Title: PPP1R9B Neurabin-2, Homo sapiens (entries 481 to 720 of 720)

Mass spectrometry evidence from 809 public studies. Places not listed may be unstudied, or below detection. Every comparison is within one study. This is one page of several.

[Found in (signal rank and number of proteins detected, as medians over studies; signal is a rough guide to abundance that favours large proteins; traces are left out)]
- VL-17A cells; no. 4100 of 6100 (1 study)
- exocrine pancreas parenchyma; no. 4100 of 5900 (1 study)
- Huh7 cells (Homo sapiens with MERS coronavirus); no. 4500 of 6900 (1 study)
- thoracic aorta; no. 4500 of 6800 (1 study)
- SW1463 cells; no. 5000 of 8600 (1 study)
- prostate cancer cells; no. 5400 of 9600 (1 study)
- cervical squamous cell carcinoma cells; no. 4400 of 6300 (1 study)
- IMR-90 cells; no. 4800 of 7500 (1 study)
- colon goblet cells; no. 4600 of 6800 (1 study)
- Merkel cell carcinoma xenograft tumor (Homo sapiens with Mus musculus); no. 5800 of 11000 (1 study)
- QBI-293 cells; no. 4800 of 7000 (1 study)
- hESC-derived organoids; no. 4900 of 7200 (1 study)
- skin organoid epidermis; no. 4900 of 7100 (1 study)
- COR-L24 cells; no. 5400 of 8500 (1 study)
- KYSE-270 cells; no. 5700 of 8300 (1 study)

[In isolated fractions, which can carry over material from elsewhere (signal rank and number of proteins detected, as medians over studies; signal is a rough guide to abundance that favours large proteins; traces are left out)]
- hippocampus, extracellular vesicles; no. 180 of 870 (1 study)
- RPE-1 cells, cell-derived extracellular matrix; no. 230 of 1200 (1 study)
- K562 cells, lysosomes; no. 410 of 3700 (1 study)
- iPSC-derived cardiac fibroblast matrix, decellularized extracellular matrix; no. 510 of 5700 (1 study)
- U2OS cells, microtubule-enriched residue; no. 380 of 2800 (1 study)
- HL-60 cells, nucleus; no. 270 of 1300 (1 study)
- A549 cells, early endosomes (Homo sapiens with Influenza A virus); no. 940 of 7400 (1 study)
- glioblastoma cells, mitochondria-associated membranes; no. 980 of 7500 (1 study)
- U2OS cells, chromatin; no. 830 of 4400 (2 studies, 530 to 1100)
- cerebral cortex, synaptoneurosomes; no. 1000 of 5400 (1 study)
- HEK293T cells, microsomes; no. 1000 of 5600 (1 study)
- K562 cells, lysosomal insoluble fraction; no. 860 of 3600 (1 study)
- Huh7 cells, nucleus; no. 970 of 4200 (1 study)
- HEK293 cells, chromatin; no. 1200 of 4500 (1 study)
- fibroblasts, nucleus; no. 1400 of 6600 (1 study)
- fibroblasts, nucleus (Homo sapiens with Murine respirovirus); no. 1600 of 6600 (1 study)
- Jurkat cells, extracellular vesicles; no. 1300 of 4600 (1 study)
- RPE1 cells, chromatin; no. 1300 of 4600 (1 study)

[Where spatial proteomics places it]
- plasma membrane; fibroblasts, liver, HEK293 cells, SGBS adipocytes, THP-1 cells

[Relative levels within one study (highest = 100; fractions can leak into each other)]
- HCC1419 cells 100, SUM149PT cells 75, MCF7 cells 63, T47D cells 54, down to MDA-MB-157 cells 45
- MDA-MB-453 cells 100, HCC1937 cells 52, MDA-MB-231 cells 51, HCC1599 cells 50, down to HCC2157 cells 41
- Kupffer cells 100, hepatic stellate cells 57, liver sinusoidal endothelial cells 41
- foreskin fibroblasts 100, embryoid bodies 40, induced pluripotent stem cells 25
- RKO cells 100, HT-29 cells 41, induced pluripotent stem cells 25
- foreskin fibroblasts 100, embryoid bodies 54, embryonic stem cells 38
- foreskin fibroblasts 100, embryoid bodies 62, embryonic stem cells 44
- KG-1a cells 100, HEL92.1.7 cells 89, SET-2 cells 83, OCI-AML3 cells 83, down to U-937 cells 28
- TALL-104 cells 100, COG-LL-402h cells 85, CCRF-SB cells 84, COG-LL-356h cells 78, down to MOLT-4 cells 27
- TT cells 100, SU.86.86 cells 73, COR-L24 cells 25, KYSE-270 cells 12
- iPSC-derived endothelial cells 100, HUVEC 55, induced pluripotent stem cells 21
- SK-N-AS cells 100, CAL-33 cells 41, Jurkat cells 33, HEK293T cells 32
- HCT116 cells 100, RPE1 cells 78, U2OS cells 74, HEK293T cells 36
- SNU-387 cells 100, HLF cells 40, HLE cells 37, HepG2 cells 26, down to Hep3B cells 9
- MCF7 cells 100, K562 cells 77, BLM cells 70, LPS141 cells 64, down to SK-MEL-2 cells 38
- MIA PaCa-2 cells 100, SW1990 cells 66, PANC-1 cells 50, AsPC-1 cells 29, down to HPAC cells 18
- SNU-387 cells 100, HLF cells 40, HLE cells 37, PH5CH-LTm cells 27, down to Hep3B cells 9
- NCI-H23 cells culture medium 100, NCI-H1437 cells culture medium 58, NCI-H1975 cells culture medium 22
- fractions of neural stem cells: nucleus 100, whole 39, cytosol 20
- K562 cells 100, NOMO-1 cells 88, MOLM-16 cells 39
- fractions of HEK293T cells: microsomes 100, whole 48, REEP5-positive ER membrane vesicles 47
- fractions of MDA-MB-231 cells: large extracellular vesicles 100, motile vesicles 33, blebbisomes 33, small extracellular vesicles 30

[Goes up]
- 6 Gy irradiation (48 h) vs untreated, in PBRM1 knockout cells — human 1BR3-hTERT immortalized fibroblasts — 1.3× (n=2)
- 22Rv1 prostate cancer cells vs benign RWPE-1 cells, both in MEM — human 22Rv1 prostate cancer cells vs human RWPE-1 benign prostate epithelial cells — 1.5× (n=3)
- ITM2B knockdown vs control — migrasomes purified from human 786-O renal carcinoma cells — 1.5× (n=3)
- COVID-19 patients vs healthy controls — high-abundance-protein-depleted serum from adult humans — 1.5× (n=7)
- day 43 vs day 0 of differentiation — human cerebral organoids derived from stem cells — 1.5× (n=4)
- day 70 vs day 0 of differentiation — human cerebral organoids derived from stem cells — 1.9× (n=4)
- day 120 vs day 0 of differentiation — human cerebral organoids derived from stem cells — 1.8× (n=4)
- 24 h after BCR stimulation vs before stimulation — primary chronic lymphocytic leukemia B cells from peripheral blood of patients, cultured ex vivo — 1.6× (n=6)
- 48 h after BCR stimulation vs before stimulation — primary chronic lymphocytic leukemia B cells from peripheral blood of patients, cultured ex vivo — 1.8× (n=6)
- cortical organoids (IDMA medium) vs undifferentiated iPSCs — 10-week cortical organoids differentiated from human induced pluripotent stem cells vs human induced pluripotent stem cells (UCLiOO017-A-1 line) — 60× (n=3)
- cortical organoids (BrainPhys medium) vs undifferentiated iPSCs — 10-week cortical organoids differentiated from human induced pluripotent stem cells vs human induced pluripotent stem cells (UCLiOO017-A-1 line) — 23× (n=3)
- 14 days of differentiation (PBS) vs undifferentiated — human neural stem cells differentiated in culture for 14 days vs human neural stem cells in culture — 2.6× (n=3)
- 90 days of differentiation vs undifferentiated stem cells — human neocortex-derived neuroepithelial stem cell cultures — 2.6× (n=3)
- embryoid bodies vs iPSCs — embryoid bodies differentiated from human hi12 iPSCs vs human hi12 induced pluripotent stem cells — 1.6× (n=3)
- embryoid body differentiation vs undifferentiated stem cells — embryoid bodies differentiated from human H9 embryonic stem cells vs human H9 embryonic stem cells — 1.4× (n=3)
- embryoid body differentiation vs undifferentiated stem cells — embryoid bodies differentiated from human HS980 embryonic stem cells vs human HS980 embryonic stem cells — 1.4× (n=3)
- 5 µM FRB44 vs untreated — patient-derived GNS166 glioma stem cells cultured as adherent neural stem cell cultures — 1.6× (n=4)
- 5 µM FRB56 vs untreated — patient-derived GNS166 glioma stem cells cultured as adherent neural stem cell cultures — 1.7× (n=4)
- 20 µM berberine vs DMSO control — human HCT116 colon cancer cells — 2.2× (n=3, technical repeats)
- 40 µM berberine vs DMSO control — human HCT116 colon cancer cells — 2.8× (n=3, technical repeats)
- formalin fixation vs fresh-frozen, 120 min heat incubation — human HEK293 cells — quantified only in fixed 120 min (n=4)
- chronic heat stress 39 °C for 4 days vs 37 °C, Hsp90α knockout — human HEK293T cells — 1.5× (n=3)
- cPDS vs untreated — human HEK293T cells — 1.6× (n=5)
- miR-940 overexpression vs control pre-miR transfection — human HT-1080 fibrosarcoma cells — 2.1× (n=4)
- replicative senescent vs proliferative — NP-40-soluble fraction of human IMR90 lung fibroblasts — 1.9× (n=4)
- induced hepatocytes vs iPSCs, both control — induced hepatocytes differentiated from human iPSCs in culture vs human induced pluripotent stem cells — 1.8× (n=5)
- Ngn2-induced neurons (18 days) vs hiPSCs — human hiPSC-derived Ngn2-induced neurons vs human hiPSCs — 25× (n=2)
- differentiation time point 10 vs time point 1 — human iPSC-derived NGN2-induced glutamatergic neurons — 4× (n=2)
- day 1 vs day 0 of neuronal differentiation — H9 human embryonic stem cells differentiating into induced neurons by NGN2 induction — 3.7× (n=2)
- day 2 vs day 0 of neuronal differentiation — H9 human embryonic stem cells differentiating into induced neurons by NGN2 induction — 11× (n=2)
- day 4 vs day 0 of neuronal differentiation — H9 human embryonic stem cells differentiating into induced neurons by NGN2 induction — 18× (n=2)
- day 6 vs day 0 of neuronal differentiation — H9 human embryonic stem cells differentiating into induced neurons by NGN2 induction — 19× (n=2); this study has 3 more such comparisons
- day 7 of neuronal induction vs undifferentiated iPSCs — human iPSC-derived cells carrying doxycycline-inducible NGN2, cultured feeder-free — 6.6× (n=3)
- day 14 of neuronal induction vs undifferentiated iPSCs — human iPSC-derived cells carrying doxycycline-inducible NGN2, cultured feeder-free — 8.1× (n=3)
- iPSC-derived endothelial cells (day 21) vs undifferentiated iPSCs — human iPSC-derived endothelial cells vs human induced pluripotent stem cells — 3.9× (n=3)
- day 17 of differentiation vs day 0 — human induced pluripotent stem cells differentiated into keratinocytes in culture — 2.5× (n=5)
- day 3 of neuronal differentiation vs undifferentiated iPSCs — human KOLF2.1J iPSCs differentiated into neurons in culture — 4.3× (n=5)
- day 7 of neuronal differentiation vs undifferentiated iPSCs — human KOLF2.1J iPSCs differentiated into neurons in culture — 7.2× (n=5)
- day 10 of neuronal differentiation vs undifferentiated iPSCs — human KOLF2.1J iPSCs differentiated into neurons in culture — 8.6× (n=5)
- day 14 of neuronal differentiation vs undifferentiated iPSCs — human KOLF2.1J iPSCs differentiated into neurons in culture — 9.7× (n=5); this study has 2 more such comparisons
- day 5 vs day 3 of doxycycline-induced NGN3 differentiation — human NGN3-inducible iPSC-derived neurons (NGN3m line) differentiated in culture — 2.1× (n=3)
- day 4 of differentiation vs day 0 iPSCs — human Ff-I01 iPSCs differentiated into hepatocyte-like cells in 2D culture — 1.5× (n=2)
- day 7 of differentiation vs day 0 iPSCs — human Ff-I01 iPSCs differentiated into hepatocyte-like cells in 2D culture — 2.1× (n=3)
- day 9 of differentiation vs day 0 iPSCs — human Ff-I01 iPSCs differentiated into hepatocyte-like cells in 2D culture — 1.8× (n=3)
- day 11 of differentiation vs day 0 iPSCs — human Ff-I01 iPSCs differentiated into hepatocyte-like cells in 2D culture — 2.6× (n=3); this study has 3 more such comparisons
- day 15 of differentiation vs day 0, wild type — human LUHMES cells differentiated towards neurons in culture — 2.7× (n=3)
- FGF2 (24 h) vs control — human MCF-7 breast cancer cells — 1.6× (n=3)
- 500 nM brequinar (7 days) vs DMSO — human PaTu-8902 pancreatic cancer cells — 1.5× (n=3)
- 5 uM brequinar (7 days) vs DMSO — human PaTu-8902 pancreatic cancer cells — 1.6× (n=3)
- PC3 prostate cancer cells vs benign RWPE-1 cells, both in MEM — human PC3 prostate cancer cells vs human RWPE-1 benign prostate epithelial cells — 2.3× (n=3)
- day 8 vs day 0 of neuronal induction, 2D culture — human ReNcell neural stem cells differentiated into neurons — 1.5× (n=2)
- day 18 vs day 0 of neuronal induction, 2D culture — human ReNcell neural stem cells differentiated into neurons — 1.7× (n=2)
- chronic vs acute stimulation at day 8 — in vitro stimulated primary human T cells — 3.1× (n=3)
- MS chronic inactive lesion vs MS periplaque white matter — laser-microdissected formalin-fixed post-mortem human brain tissue — 5× (n=3)

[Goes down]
- CR-1-31-B (10 nM, 36 h) vs DMSO — human A375 melanoma cells — 1.7× (n=4)
- adrenocortical tumour vs normal adrenal tissue — adrenal gland tissue from children — 1.5× (n=32)
- EBV infection (2 days) vs uninfected — primary B cells isolated from human peripheral blood and cultured — 1.4× (n=3)
- EBV infection (4 days) vs uninfected — primary B cells isolated from human peripheral blood and cultured — 2.5× (n=3)
- EBV infection (7 days) vs uninfected — primary B cells isolated from human peripheral blood and cultured — 2.2× (n=3)
- EBV infection (14 days) vs uninfected — primary B cells isolated from human peripheral blood and cultured — 2.2× (n=3)
- EBV infection (28 days) vs uninfected — primary B cells isolated from human peripheral blood and cultured — 2.3× (n=3)
- ARDS vs healthy control — sorted CD14++CD16- classical blood monocytes of adults — 1.9× (n=4)
- schizophrenia patient-derived vs healthy control-derived — cerebral organoids (35-40 days in vitro) differentiated from human induced pluripotent stem cells — 1.3× (n=8)
- rosiglitazone vs solvent control — adipocytes differentiated in culture from stromal vascular fraction cells of human subcutaneous adipose tissue — 2.5× (n=7)
- BRG1 knockout after 8 months vs early time point — human HCT116 colorectal cancer cells — 1.4× (n=2)
- doxycycline induction of GFP-TDP-43 wild type vs uninduced — human HEK-293 cells with a doxycycline-inducible GFP-TDP-43 wild type transgene — 1.8× (n=4)
- HCMV infection (48 h) vs mock, in wild-type cells — human HFF-1 foreskin fibroblasts — 3.4× (n=4)
- HCMV infection (72 h) vs mock, in wild-type cells — human HFF-1 foreskin fibroblasts — 3.6× (n=4)
- HCMV infection (48 h) vs mock, in ZAP knockout cells — human HFF-1 foreskin fibroblasts — 2.4× (n=4)
- HCMV infection (72 h) vs mock, in ZAP knockout cells — human HFF-1 foreskin fibroblasts — 4.3× (n=4)
- iPSC 201B7 vs parental dermal fibroblasts — human induced pluripotent stem cells 201B7 vs human dermal fibroblasts HDF1388 in culture — 5.2× (n=3)
- HSV-1 (MOI 0.1, 5 days) vs mock infection — human iPSC-derived (KOLF2.1J) neurons differentiated for 21 days — 2.2× (n=3)
- HSV-1 (MOI 1, 5 days) vs mock infection — human iPSC-derived (KOLF2.1J) neurons differentiated for 21 days — 2× (n=3)
- ATP6V1E1 knockdown vs non-targeting control — lysosomes isolated by Lyso-IP from human K562 CRISPRi cells (total lysosomal extract) — 3.6× (n=3)
- hepatocellular carcinoma vs intrahepatic cholangiocarcinoma on normal liver — fresh-frozen tumour tissue from patients with liver or bile duct cancers — 2.8× (n=6)
- actinomycin D (18 h) vs untreated — human MDA-MB-231 breast cancer cells — 1.5× (n=5)
- 100 nM crenolanib vs DMSO control — extracellular vesicles secreted by human MOLM-14 acute myeloid leukemia cells — 1.5× (n=3)
- 10 nM crenolanib plus 50 nM HPI-1 vs DMSO control — extracellular vesicles secreted by human MOLM-14 acute myeloid leukemia cells — 1.5× (n=3)
- day 10 vs day 1 of differentiation, without IGF1 — primary human myotubes differentiated in culture from skeletal muscle myoblasts in serum-free medium — 1.6× (n=4)
- day 10 vs day 1 of differentiation, with IGF1 — primary human myotubes differentiated in culture from skeletal muscle myoblasts in serum-free medium — 1.8× (n=4)
- sotorasib (3 days) vs DMSO — human pancreatic ductal adenocarcinoma cells — 1.6× (n=3)
- sotorasib (5 days) vs DMSO — human pancreatic ductal adenocarcinoma cells — 1.7× (n=3)
- hypoxia (1% O2, 24 h) vs normoxia (20% O2, 24 h) — primary proximal tubular epithelial cells cultured from human kidney — 1.4× (n=3)
- palbociclib alone (enlarged) vs palbociclib plus Torin1 for 6 days — human RPE1 cells arrested in G1 with palbociclib — 1.7× (n=3)
- enlarged cells vs contact-inhibited cells, both in palbociclib for 6 days — human RPE1 cells arrested in G1 with palbociclib — 1.8× (n=3)
- 10 µM TBBPS vs DMSO (4 days) — in vitro differentiated human SGBS adipocytes — 1.6× (n=4)
- rosiglitazone vs DMSO (8 days) — in vitro differentiated human SGBS adipocytes — 1.7× (n=3)
- 10 µM TBBPS vs DMSO (8 days) — in vitro differentiated human SGBS adipocytes — 1.8× (n=4)
- 10 µM TCBPS vs DMSO (8 days) — in vitro differentiated human SGBS adipocytes — 1.6× (n=4)
- Semliki Forest virus infection vs mock — human THP-1 cells — 1.6× (n=4)
- prostratin vs untreated — human U1 promonocytic cells latently infected with HIV-1 — 1.4× (n=3)
- DON vs untreated — human U937 promonocytic cells — 1.4× (n=3)
- DON plus prostratin vs untreated — human U937 promonocytic cells — 1.5× (n=3)

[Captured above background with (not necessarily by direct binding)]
- anti-PP1 pull-down vs control IgG, mock-infected, 96 h — co-immunoprecipitates from human foreskin fibroblasts (HFF) — quantified only in PP1 mock 96 h (n=3)
- PP1alpha pull-down vs GFP alone — Strep-Tactin pull-downs from human HEK293 Flp-In T-REx cells stably expressing Strep-HA tagged bait proteins — 6700× (n=3)
- nsp1-BioID2 pull-down vs BioID2-HA control pull-down — streptavidin pull-downs of biotinylated proteins from human HEK293 cells expressing BioID2 fusions — quantified only in nsp1-BioID2 (n=2)
- APEX2-CFTR WT pull-down vs non-transfected cells — streptavidin pull-downs of biotinylated proteins from human HEK293 cells — quantified only in APEX2-CFTR WT (n=3)
- MAGOH-Δ37 pull-down vs anti-FLAG control — anti-FLAG pull-downs from human HEK-293 cells — 2.4× (n=3)
- PPP1CA-FLAG pull-down (non-targeting siRNA) vs empty FLAG vector — anti-FLAG pull-downs from human HEK293T cells — quantified only in PPP1CA siCTRL (n=3)
- PPP1CA-FLAG pull-down (URI1 siRNA) vs empty FLAG vector — anti-FLAG pull-downs from human HEK293T cells — quantified only in PPP1CA siURI1 (n=3)
- APEX2-SEC13 vs APEX2 alone, in parental cells — human 293T cells expressing APEX2 alone or APEX2-tagged ER exit site components — quantified only in PAR SEC13 (n=4)
- wild-type ZFP36L1-APEX2 pull-down vs GFP-APEX2 control — streptavidin pull-downs of APEX2-labelled proteins from human HEK293T cells expressing APEX2 fusion constructs — 2× (n=3)
- induced MC089-FLAG pull-down vs empty vector pull-down — anti-FLAG pull-downs from human HEK293T cells — 8.9× (n=4)
- MCP-BEL1-VP16x2 pull-down vs unfused MCP pull-down — anti-FLAG pull-downs from human HEK293T cells expressing dCas9 and a CXCR4-targeting gRNA — quantified only in BEL1-VP16x2 (n=4)
- MCP-VP16x2-BEL1 pull-down vs unfused MCP pull-down — anti-FLAG pull-downs from human HEK293T cells expressing dCas9 and a CXCR4-targeting gRNA — quantified only in VP16x2-BEL1 (n=4)
- MCP-E1A-HSF1-MLLx3 pull-down vs unfused MCP pull-down — anti-FLAG pull-downs from human HEK293T cells expressing dCas9 and a CXCR4-targeting gRNA — quantified only in E1A-HSF1-MLLx3 (n=4)
- MCP-VIRF2-ICP4-11-MLLx3 pull-down vs unfused MCP pull-down — anti-FLAG pull-downs from human HEK293T cells expressing dCas9 and a CXCR4-targeting gRNA — quantified only in VIRF2-ICP4-MLLx3 (n=4)
- anti-AAK1 IP from wild-type vs AAK1 knockout cells — anti-AAK1 immunoprecipitates from human hTERT RPE1 cells — 11× (n=4)
- BRCA1 lacking exon 11 pull-down vs empty vector pull-down — anti-TY-1 pull-downs from human RPE1 hTERT TP53-/- BRCA1-/- cells with dox-inducible BRCA1 constructs — quantified only in BRCA1 delta11 (n=3)
- anti-phospho-STAT3 (Y705) pull-down vs IgG control pull-down, scrambled siRNA — pull-downs from human primary CD4+ T cells differentiated in culture into Th17 cells — quantified only in Scrambled pSTAT3 (n=4)
- HA-RPB3 pull-down vs untagged control pull-down — anti-HA pull-downs of the chromatin fraction from human U2OS SPT6-AID cells — quantified only in HA-RPB3 control (n=3)

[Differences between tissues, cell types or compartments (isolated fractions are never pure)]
- late vs early endosomes, infected without amphotericin B — Homo sapiens A549 cells — 3.6× lower (n=3)
- nucleus vs cytosol, resting cells — Homo sapiens CD4+ T cells — 3.2× higher (n=3)
- nucleus vs cytoplasm in mock-infected cells — Homo sapiens cultured cells — 82× higher (n=4)
- fibroblasts vs iPSCs — Homo sapiens — 4.1× higher (n=3)
- foreskin fibroblasts vs H9 embryonic stem cells — Homo sapiens — 2.6× higher (n=3)
- foreskin fibroblasts vs HS980 embryonic stem cells — Homo sapiens — 2.3× higher (n=3)
- immortalized HCMEC/D3 cells vs primary HBMVEC — Homo sapiens — 1.8× lower (n=3)
- HCT116 vs HCT15 cells, both with BSA vehicle — Homo sapiens — 2.4× higher (n=6)
- microsomes vs cell lysate — human HEK293T cells expressing cleavable epitope-tagged REEP5 — 1.7× higher (n=3)
- microsomes vs cell lysate — human HEK293T cells expressing cleavable epitope-tagged SEC61b — 1.3× higher (n=3)
- HLE cells vs PH5CH hepatocytes — Homo sapiens — 2× higher (n=3)
- HT-29 cells vs iPSCs — Homo sapiens — 1.6× higher (n=3)
- HUVECs vs iPSCs — Homo sapiens — 2.6× higher (n=3)
- neurites vs somata, wild-type ZNF804A — Homo sapiens iPSC-derived cortical neurons — 2.5× higher (n=5)
- 100,000 g pellet vs 10,000 g pellet — extracellular vesicles from conditioned medium of human Jurkat cells — 2.4× lower (n=3)
- KURAMOCHI vs CAOV3 cells — Homo sapiens — 2.8× lower (n=6)
- nucleus vs whole cell input — human neural stem cells — 2.5× higher (n=4)
- nucleus vs cytosol — human neural stem cells — 4.9× higher (n=4)
- hSYN1::dTomato+ neurons vs SOX2::EGFP+ progenitors at day 40 — Homo sapiens — 1.7× higher (n=3)
- hSYN1::dTomato+ neurons vs SOX2::EGFP+ progenitors at day 60 — Homo sapiens — 1.4× higher (n=3)
- RKO cells vs iPSCs — Homo sapiens — 4× higher (n=3)
- type II vs type I fibers, before training — Homo sapiens skeletal muscle — quantified only in Men type I pre (n=12)
- type II vs type I fibers, before training — Homo sapiens skeletal muscle — 3.1× lower (n=12)

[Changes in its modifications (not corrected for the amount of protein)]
- S100 phosphorylation (Q96SB3): HBSS starvation (1 h) vs fed DMEM — human A549 cells — 3.3× higher (n=6)
- S100 phosphorylation (Q96SB3): SARS-CoV-2 infection (24 h) vs mock — human A549-ACE2 cells — 2.4× higher (n=3)
- S100 phosphorylation (Q96SB3): CRP-XL (10 µg/ml, 5 min) vs resting — washed blood platelets from healthy adult volunteers — 4.5× higher (n=5)
- S100 phosphorylation (Q96SB3): 10% serum (10 min) vs untreated — human BT-474 cells — 1.9× lower (n=4)
- S100 phosphorylation (Q96SB3): Salmonella infection (30 min) vs uninfected — human HCT116 cells — 4.8× higher (n=3)
- S100 phosphorylation (Q96SB3): Salmonella infection (2 h) vs uninfected — human HCT116 cells — 2.2× higher (n=3)
- S100 phosphorylation (Q96SB3): Salmonella infection for 2 h vs 30 min — human HCT116 cells — 2.1× lower (n=3)
- S100 phosphorylation (Q96SB3): monkeypox virus infection (12 h) vs mock — human foreskin fibroblast HFF-1 cells — 1.9× higher (n=5)
- S100 phosphorylation (Q96SB3): 10% serum (10 min) vs untreated — human ML-1 cells — 1.6× higher (n=4)
- S100 phosphorylation (Q96SB3): cisplatin for 24 h vs untreated, V5-CT45 cells — human OVCAR5 ovarian cancer cells — 2.9× lower (n=4)
- S100 phosphorylation (Q96SB3): USP7 inhibitor (4 h) vs untreated — human retinal pigment epithelial cells — 1.4× higher (n=2)
- S100 phosphorylation (Q96SB3): okadaic acid vs untreated — human retinal pigment epithelial cells — 1.4× higher (n=3)
- S100 phosphorylation (Q96SB3): DYRK1A(WT)-SFB overexpression vs parental — human RPE-1 retinal pigment epithelial cells — 1.7× higher (n=4)
- S100 phosphorylation (Q96SB3): kinase-dead DYRK1A(K188R)-SFB vs wild-type DYRK1A-SFB overexpression — human RPE-1 retinal pigment epithelial cells — 1.6× lower (n=4)
- S100 phosphorylation (Q96SB3): differentiated adipocytes (solvent) vs preadipocytes — differentiated human SGBS adipocytes at day 12 vs human SGBS preadipocytes — 3.5× lower (n=4)
- S100 phosphorylation (Q96SB3): SCF (8 min) vs untreated — human skin-derived mast cells cultured from skin — 3× higher (n=3)
- S100 phosphorylation (Q96SB3): SCF (30 min) vs untreated — human skin-derived mast cells cultured from skin — 2.5× higher (n=3)
- S100 phosphorylation (Q96SB3): SCF (8 min) vs untreated — human skin-derived mast cells cultured from foreskin tissue — 3× higher (n=3)
- S100 phosphorylation (Q96SB3): SCF (30 min) vs untreated — human skin-derived mast cells cultured from foreskin tissue — 2.5× higher (n=3)
- S100 phosphorylation (Q96SB3): 4 days vs 0 min of differentiation — human pluripotent stem cells differentiating into cerebral organoids — 1.6× higher (n=4)
- S100 phosphorylation (Q96SB3): 8 days vs 0 min of differentiation — human pluripotent stem cells differentiating into cerebral organoids — 2.1× higher (n=4)
- S100 phosphorylation (Q96SB3): LB-100 (4 µM, 12 h) vs untreated — human SW-480 colorectal adenocarcinoma cells — 2.3× higher (n=4)
- S100 phosphorylation (Q96SB3): lipid-tethered Siglec-9 glycopolypeptide vs vehicle, both with LPS for 5 min — CMAS knockout THP-1 macrophages stimulated with LPS — 1.3× higher (n=3)
- S100 phosphorylation (Q96SB3): TNF (15 min) vs untreated — human U937 cells (control clones) — 3.6× higher (n=7)
- S192 phosphorylation (Q96SB3): 30 min anti-IgM stimulation vs unstimulated, both with DMSO solvent — human BL-2 Burkitt lymphoma cells — 2× lower (n=2)
- S192 phosphorylation (Q96SB3): 10% serum (10 min) vs untreated — human cardiac myocytes (HCM) in culture — 25× lower (n=4)
- S192 phosphorylation (Q96SB3): 10% serum (10 min) vs untreated — human DLD-1 cells — 52× lower (n=4)
- S192 phosphorylation (Q96SB3): 10% serum (10 min) vs untreated — human MIA PaCa-2 cells — 1.6× lower (n=4)
- S192 phosphorylation (Q96SB3): 10% serum (10 min) vs untreated — human ML-1 cells — 3.8× lower (n=4)
- S192 phosphorylation (Q96SB3): vvDD-IL2 vaccinia virus infection vs mock — human PANC-1 pancreatic carcinoma cells — 2.3× lower (n=4)
- S192 phosphorylation (Q96SB3): 2 µM rosiglitazone vs solvent control — differentiated human SGBS adipocytes at day 12 — quantified only in rosiglitazone (n=4)
- S192 phosphorylation (Q96SB3): SCF (8 min) vs untreated — human skin-derived mast cells cultured from skin — 4.4× lower (n=3)
- S192 phosphorylation (Q96SB3): 4 days vs 0 min of differentiation — human pluripotent stem cells differentiating into cerebral organoids — 1.6× higher (n=4)
- S192 phosphorylation (Q96SB3): 8 days vs 0 min of differentiation — human pluripotent stem cells differentiating into cerebral organoids — 1.7× higher (n=4)
- S192 phosphorylation (Q96SB3): 10 µM ALGERNON (72 h) vs untreated — human U251 glioblastoma cells — 1.6× lower (n=4)
- S205 phosphorylation (Q96SB3): 30 min anti-IgM stimulation vs unstimulated, both with DMSO solvent — human BL-2 Burkitt lymphoma cells — 2.1× higher (n=2)
- S205 phosphorylation (Q96SB3): 10% serum (10 min) vs untreated — human BT-474 cells — 1.7× higher (n=4)
- S205 phosphorylation (Q96SB3): 10% serum (10 min) vs untreated — human cardiac myocytes (HCM) in culture — 2.9× higher (n=4)
- S205 phosphorylation (Q96SB3): 10% serum (10 min) vs untreated — human DLD-1 cells — 3× higher (n=4)
- S205 phosphorylation (Q96SB3): 10% serum (10 min) vs untreated — human HaCaT cells — 1.9× higher (n=4)
- S205 phosphorylation (Q96SB3): Salmonella infection (30 min) vs uninfected — human HCT116 cells — 4× higher (n=3)
- S205 phosphorylation (Q96SB3): Salmonella infection (2 h) vs uninfected — human HCT116 cells — 2.5× higher (n=3)
- S205 phosphorylation (Q96SB3): Salmonella infection for 2 h vs 30 min — human HCT116 cells — 1.6× lower (n=3)
- S205 phosphorylation (Q96SB3): 10% serum (10 min) vs untreated — human ML-1 cells — 1.6× higher (n=4)
- S205 phosphorylation (Q96SB3): SCF (8 min) vs untreated — human skin-derived mast cells cultured from skin — quantified only in SCF 8 min (n=3)
- S205 phosphorylation (Q96SB3): trametinib (1 µM, 2 h) vs DMSO — human WM239a melanoma cells stably expressing BRAF V600E — 2.2× lower (n=4)
- S94 phosphorylation (Q96SB3): 30 min anti-IgM stimulation vs unstimulated, both with DMSO solvent — human BL-2 Burkitt lymphoma cells — 2.4× higher (n=2)
- S94 phosphorylation (Q96SB3): 10% serum (10 min) vs untreated — human ML-1 cells — 5.2× higher (n=4)
- S99 phosphorylation (Q96SB3): CRP-XL (10 µg/ml, 5 min) vs resting — washed blood platelets from healthy adult volunteers — 4.9× higher (n=5)
- T193 phosphorylation (Q96SB3): 10% serum (10 min) vs untreated — human ML-1 cells — 31× lower (n=4)